Bacteroides thetaiotaomicron Rhodanese-like protein (BT_3716)

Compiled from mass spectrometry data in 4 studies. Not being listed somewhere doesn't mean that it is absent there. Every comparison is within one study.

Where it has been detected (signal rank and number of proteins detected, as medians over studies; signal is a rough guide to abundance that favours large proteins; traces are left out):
cultured cells; #670 of 2000 (2 studies, 360 to 980)

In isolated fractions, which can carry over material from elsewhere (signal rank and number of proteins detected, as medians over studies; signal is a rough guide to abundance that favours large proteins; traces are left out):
cultured cells, membranes; #350 of 3200 (1 study)

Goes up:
outer membrane vesicles from cultures of Bacteroides thetaiotaomicron VPI-5482; glucose-6-phosphate dehydrogenase (BT1221) deletion vs wild type: quantified only in G6PDH deletion (n=5)